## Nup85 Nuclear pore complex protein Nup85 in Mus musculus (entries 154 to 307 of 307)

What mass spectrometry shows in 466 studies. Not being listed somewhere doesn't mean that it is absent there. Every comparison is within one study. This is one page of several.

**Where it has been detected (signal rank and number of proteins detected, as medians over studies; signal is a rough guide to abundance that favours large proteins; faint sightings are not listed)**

* forebrain; no. 2400 of 7600 (1 study)
* nucleus pulposus; no. 1800 of 4300 (1 study)
* B cells; no. 2200 of 6000 (3 studies, 620 to 2500)
* iKras PDAC cells; no. 2100 of 5100 (1 study)
* B16 cells; no. 2200 of 5600 (1 study)
* tail tendon; no. 1400 of 2300 (1 study)
* pre-B cells; no. 1600 of 3000 (2 studies, 1100 to 2100)
* marginal zone B cells; no. 2100 of 4900 (1 study)
* splenic marginal zone B cells; no. 2100 of 4900 (1 study)
* cerebral microvessels; no. 1400 of 2300 (1 study)
* GT1-7 cells; no. 2000 of 4200 (1 study)
* distal colon; no. 2300 of 6000 (1 study)
* bone marrow; no. 2700 of 7600 (2 studies, 1600 to 3700)
* diaphragm; no. 2400 of 6100 (1 study)
* kidney; no. 2400 of 6000 (15 studies, middle half 1100 to 3100)
* oocytes and preimplantation embryos; no. 1600 of 2600 (1 study)
* proximal colon; no. 2400 of 5900 (1 study)
* podocytes; no. 2300 of 5500 (2 studies, 2100 to 2600)
* activated T cells; no. 1500 of 2300 (1 study)
* cortical GFP-negative cells; no. 2000 of 3900 (2 studies, 1800 to 2200)
* peritoneal mast cells; no. 2200 of 4700 (1 study)
* KP-1 cells; no. 1900 of 3600 (1 study)
* bone marrow pro/pre-B cells; no. 2000 of 4200 (1 study)
* lung tumor; no. 2100 of 4400 (1 study)
* natural killer cells; no. 2200 of 4600 (2 studies, 2000 to 2300)
* mesangial cells; no. 1900 of 3500 (1 study)
* blood myeloid cells; no. 2500 of 6000 (1 study)
* pancreas; no. 2800 of 7400 (2 studies, 920 to 4600)
* thoracic aorta; no. 2900 of 7900 (1 study)
* testis; no. 2500 of 6200 (6 studies, 860 to 3700)
* colon epithelial cells; no. 2500 of 5800 (4 studies, 1000 to 3300)
* Th17 cells; no. 2200 of 4600 (2 studies, 2100 to 2400)
* peritoneal macrophages; no. 2700 of 6800 (1 study)
* pancreatic cancer organoids; no. 2400 of 5100 (1 study)
* skin fibroblasts; no. 2500 of 5400 (1 study)
* intestine; no. 3000 of 7800 (2 studies, 2600 to 3400)
* full-grown oocytes; no. 2100 of 3800 (2 studies)
* pancreatic cancer cells; no. 2900 of 7100 (1 study)
* mammary tumor cells; no. 1800 of 2700 (1 study)
* spinal cord neural stem cells; no. 2500 of 5400 (1 study)
* cortical neurons (Mus musculus with West Nile virus); no. 2400 of 4800 (1 study)
* small cell lung cancer cells; no. 2600 of 5700 (1 study)
* KPK cells; no. 2100 of 3700 (1 study)
* immortalized bone marrow-derived macrophages; no. 2500 of 5100 (3 studies, 840 to 2700)
* colon (Mus musculus with Citrobacter rodentium); no. 2400 of 4700 (1 study)
* retina; no. 2700 of 6100 (5 studies, 290 to 4200)
* bEnd.3 cells; no. 2600 of 5300 (2 studies, 2300 to 3000)
* lung neutrophils; no. 2300 of 4000 (2 studies, 2100 to 2500)
* Y1 cells; no. 2100 of 3400 (1 study)
* granulosa cells; no. 2100 of 3200 (1 study)
* liver endothelial cells; no. 2300 of 4100 (1 study)
* cortical cultures; no. 2400 of 4200 (1 study)
* hippocampus; no. 2900 of 6000 (13 studies, middle half 460 to 3800)
* pancreatic islets; no. 2900 of 5900 (5 studies, 420 to 3800)
* kidney glomerulus; no. 3500 of 8800 (1 study)
* preCFU-E bone marrow progenitors; no. 2500 of 4400 (1 study)
* cortical neurons; no. 2800 of 5500 (5 studies, 56 to 3800)
* kidney tubules; no. 3000 of 6100 (2 studies, 2700 to 3300)
* AML12 cells; no. 2500 of 4100 (3 studies, 1900 to 2800)
* round spermatids; no. 3100 of 6100 (2 studies, 3000 to 3100)
* calvarial osteoblasts; no. 2700 of 4800 (1 study)
* neural retina; no. 3100 of 6200 (2 studies, 2800 to 3400)
* spinal cord macrophages; no. 3600 of 8400 (1 study)
* Pfa1 cells; no. 2500 of 4100 (1 study)
* cortical cultures (Mus musculus with Human alphaherpesvirus 1); no. 2600 of 4100 (1 study)
* brown adipose tissue; no. 2700 of 4700 (5 studies, 360 to 5100)
* preMegE bone marrow progenitors; no. 2700 of 4200 (1 study)
* submandibular gland; no. 2600 of 3900 (1 study)
* cerebellum; no. 3300 of 6000 (5 studies, 85 to 3600)
* oocytes; no. 2700 of 3900 (3 studies, 980 to 2700)
* sublingual gland; no. 2700 of 3900 (1 study)
* striatum; no. 3800 of 7700 (2 studies, 3600 to 3900)
* cancer-associated fibroblasts; no. 3200 of 5500 (1 study)
* liver sinusoidal endothelial cells; no. 3600 of 6500 (1 study)
* mini-oocytes; no. 3500 of 6000 (1 study)
* large intestine; no. 3900 of 7300 (1 study)
* thalamus; no. 4500 of 8800 (1 study)
* pericytes; no. 3400 of 5000 (1 study)
* primary neurons; no. 4700 of 9200 (1 study)
* hypothalamus; no. 4300 of 6700 (4 studies, 980 to 5000)
* subcutaneous adipose tissue; no. 5000 of 8700 (1 study)
* visceral adipose tissue; no. 5000 of 8700 (1 study)
* bone marrow inflammatory monocytes; no. 4400 of 6700 (1 study)
* gonadal adipose tissue; no. 4300 of 6400 (1 study)

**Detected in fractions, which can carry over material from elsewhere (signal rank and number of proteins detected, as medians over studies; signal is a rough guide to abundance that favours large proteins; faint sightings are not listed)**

* embryonic stem cells, acid-extracted histones; no. 26 of 1200 (1 study)
* retina photoreceptor segments, photoreceptor segments; no. 54 of 3000 (1 study)
* retina outer nuclear layer, outer nuclear layer; no. 57 of 3200 (1 study)
* mesothelial cells, membranes; no. 79 of 6000 (1 study)
* small intestinal epithelial cells, membranes; no. 100 of 6400 (1 study)
* bone marrow, cytoplasm; no. 270 of 7300 (1 study)
* brain endothelial cells, extracellular vesicles; no. 230 of 4900 (1 study)
* C2C12 cells, nucleus; no. 310 of 5800 (1 study)
* small intestinal epithelial cells, cytosol; no. 370 of 4900 (1 study)
* pluripotent stem cells, chromatin; no. 400 of 5600 (1 study)
* brain, pericentric heterochromatin; no. 320 of 2800 (1 study)
* mesothelial cells, cytosol; no. 410 of 4200 (1 study)
* liver, pericentric heterochromatin; no. 330 of 2100 (1 study)
* hepatic stellate cells, membranes; no. 460 of 3900 (1 study)
* embryonic stem cells, chromatin; no. 470 of 3900 (4 studies, 210 to 740)
* early differentiated embryonic stem cells, chromatin; no. 500 of 4200 (1 study)
* embryonic stem cells, nuclear extract; no. 500 of 3200 (2 studies, 470 to 530)
* forebrain excitatory neurons, nucleus; no. 420 of 2100 (1 study)
* epiblast stem cells, chromatin; no. 580 of 4000 (1 study)
* embryonic stem cells, nucleus; no. 790 of 5400 (2 studies, 700 to 870)
* brain, nucleus; no. 630 of 3100 (1 study)
* liver, nucleus; no. 610 of 2800 (1 study)
* bone marrow, membranes; no. 1100 of 8500 (1 study)
* induced regulatory T cells, cell surface; no. 620 of 2400 (1 study)
* stem cells, chromatin; no. 1000 of 4300 (1 study)
* gonadal white adipocytes, culture medium; no. 1300 of 6900 (1 study)
* embryonic stem cells, cytosol; no. 900 of 3300 (1 study)
* lung, extracellular vesicles; no. 1000 of 3600 (1 study)

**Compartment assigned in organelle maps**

* nuclear pore complex/nuclear; primary neurons
* nucleus; liver

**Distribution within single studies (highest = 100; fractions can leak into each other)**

* skeletal muscle 100, muscle-tendon junction 95, tendon 12
* dorsal root ganglion 100, sciatic nerve 9, paw skin 5, dorsal spinal cord 4

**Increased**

* B cells purified from lymph nodes of adult C57BL/6 mice; anti-CD40 + IL-4 (40 h) vs naive: 1.9x (n=3)
* B cells purified from lymph nodes of adult C57BL/6 mice; anti-IgM (40 h) vs naive: 1.6x (n=3)
* B cells purified from lymph nodes of adult C57BL/6 mice; anti-IgM + anti-CD40 (40 h) vs naive: 1.7x (n=3)
* B cells purified from lymph nodes of adult C57BL/6 mice; anti-IgM + anti-CD40 + IL-4 (40 h) vs naive: 2.1x (n=3)
* B cells purified from lymph nodes of adult C57BL/6 mice; anti-IgM + IL-4 (40 h) vs naive: 2.3x (n=3)
* single pre-implantation mouse embryos; mTOR inhibitor (5 days) vs normal E4.5: 1.7x (n=4)
* in vitro-differentiated OT-I effector cytotoxic T lymphocytes from mouse splenocytes; actinomycin D vs DMSO in anti-CD3-stimulated cells (4 h): 6.9x (n=4)
* mouse embryonic fibroblasts and early iPSC colonies during reprogramming with Yamanaka factors; CYLD-deficient vs wild-type, day 4 of reprogramming: 1.9x (n=3)
* gastrocnemius muscle of adult male mice; muscle-specific Taz knockout vs wild type, both on high-fat diet with fish oil: 1.7x (n=4)
* hippocampus of adult male C57BL/6N mice; pilocarpine-induced status epilepticus vs mock treatment, both 4 h after, diazepam given to both: 1.5x (n=4)
* purified monocytic myeloid-derived suppressor cells differentiated ex vivo from bone marrow of C57BL/6 mice vs ex vivo differentiated bone marrow-derived myeloid cells of C57BL/6 mice cultured in B16F0-MCSF conditioned medium; monocytic MDSC vs TAM: 14x (n=3)
* sorted blood reticulocytes of mice; Ube2h conditional knockout (Vav1-Cre) vs wild type: 1.4x (n=3)

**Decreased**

* primary B cells from mouse lymph nodes, activated in culture; LPS + IL-4 stimulation vs naive: 3.1x (n=3)
* primary B cells from mouse lymph nodes; activated vs naive: 1.7x (n=3)
* membrane fraction of bone marrow cells from INR leukemic mice co-cultured with bone marrow endothelial cells; Compound 27 Elovl1 inhibitor (7 days) vs vehicle: 1.9x (n=3)
* CD8 T cells sorted from lymph nodes of P14 TCR-transgenic mice after in vitro peptide stimulation; PD184352 (2 uM) vs no inhibitor, both GP33-stimulated for 24 h: 1.6x (n=3)
* immortalized bone-marrow-derived macrophages from mice; transfected Kdo2-lipid A (1 ng/mL, 24 h) vs untreated: 1.5x (n=3)
* mini-gut organoids grown from mouse Lgr5+ intestinal stem cells in Matrigel; differentiated enterocyte-like state (Wnt inhibition with IWP-2) vs crypt-like state (Wnt stimulation with CHIR99021): 1.7x (n=3)
* mini-gut organoids grown in Matrigel from mouse Lgr5+ intestinal stem cells; differentiated (Wnt inhibition, IWP-2) vs crypt-like (Wnt stimulation, CHIR99021): 1.7x (n=3)
* kidney of C57BL/6J mice; 4 weeks vs 1 week of age: 1.6x (n=10)
* Slc33a1 knockout KPK mouse lung cancer cells; Slc33a1 knockout with empty vector vs Slc33a1 cDNA add-back: 1.6x (n=3)
* cultured primary mouse mast cells; IL-4 vs untreated: 1.8x (n=4)
* cultured primary mouse mast cells; IgE and IL-4 vs untreated: 1.7x (n=4)
* oocyte-like cells (mini-oocytes) induced in culture from mouse embryonic stem cells vs fully grown oocytes collected from ovaries of mice; 4F mini-oocytes (day 21) vs in vivo fully grown oocytes: 2.4x (n=3)
* oocytes isolated from mouse ovaries; postnatal day 5 vs day 2: 1.6x (n=6)

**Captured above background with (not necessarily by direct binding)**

* anti-TET1 ChIP-MS pull-downs from mouse embryonic stem cells grown in serum plus LIF; TET1 pull-down from wild-type cells vs Tet1 knockout cells: quantified only in wild type (n=3)

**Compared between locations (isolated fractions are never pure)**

* Mus musculus; isolated brain endothelial cells vs full brain tissue: 2.6x higher (n=4)
* Mus musculus; cerebellum vs frontal cortex: 1.6x higher (n=8)
* Mus musculus; GFP-positive interneurons vs GFP-negative cells, both sham: 1.8x higher (n=6)
* Mus musculus; dorsal spinal cord vs dorsal root ganglia: 24x lower (n=6)
* Mus musculus; villi vs crypts, both pair-fed: 1.6x lower (n=7)
* Mus musculus nuclear extract; kidney vs liver, ZT7: 1.6x lower (n=3)
* Mus musculus nuclear extract; lung vs liver, ZT7: 2.3x lower (n=3)
* Mus musculus; podocytes vs endothelial cells: 1.7x lower (n=5)
* Mus musculus T-cell blasts; TIS vs parental cell lysate: quantified only in CD8 T cells (n=3)
* Mus musculus T-cell blasts; exosomes vs parental cell lysate: 3.7x lower (n=3)
* soleus muscle of mice, dissected into parts; tendon vs central muscle: 8.4x lower (n=4)
* soleus muscle of mice, dissected into parts; tendon vs muscle-tendon junction: 8.2x lower (n=4)